**Spn Leukosialin in Rattus norvegicus [P13838]**

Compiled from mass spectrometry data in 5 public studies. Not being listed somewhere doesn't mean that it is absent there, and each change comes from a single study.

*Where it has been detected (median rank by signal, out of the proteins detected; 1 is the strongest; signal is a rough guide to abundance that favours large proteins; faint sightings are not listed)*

  thymus [rank 930 of 3800 (1 study)]
  blood [rank 650 of 1400 (1 study)]
  spleen [rank 1000 of 2600 (1 study)]
  glomerulus [rank 4000 of 6200 (1 study)]

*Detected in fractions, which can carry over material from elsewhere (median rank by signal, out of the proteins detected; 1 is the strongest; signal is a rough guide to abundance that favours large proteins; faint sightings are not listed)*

  L6 myoblasts, membranes [rank 1200 of 6200 (1 study)]

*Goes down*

  1 day of differentiation vs undifferentiated myoblasts, in membrane-enriched fraction of rat L6 myoblast cell line differentiated into myotubes: 1.5× (n=3)
  3 days of differentiation vs undifferentiated myoblasts, in membrane-enriched fraction of rat L6 myoblast cell line differentiated into myotubes: 2.3× (n=3)
  7-day myotubes vs undifferentiated myoblasts, in membrane-enriched fraction of rat L6 myoblast cell line differentiated into myotubes: 3× (n=3)